CTHT_0011540 (Dolichyl-phosphate-mannose--protein mannosyltransferase) in Chaetomium thermophilum [G0S0X1]

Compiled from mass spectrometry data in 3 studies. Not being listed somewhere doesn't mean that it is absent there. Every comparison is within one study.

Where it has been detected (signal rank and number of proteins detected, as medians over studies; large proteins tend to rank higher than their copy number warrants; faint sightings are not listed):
• mycelium: rank 530 of 3700 (1 study)
• cultured cells: rank 1700 of 5000 (1 study)

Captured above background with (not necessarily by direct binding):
• SND3-TwinStrep/CCDC47-FLAG pull-down vs wild-type control pull-down, in anti-FLAG pull-downs from Chaetomium thermophilum membranes: 2.7x (n=4)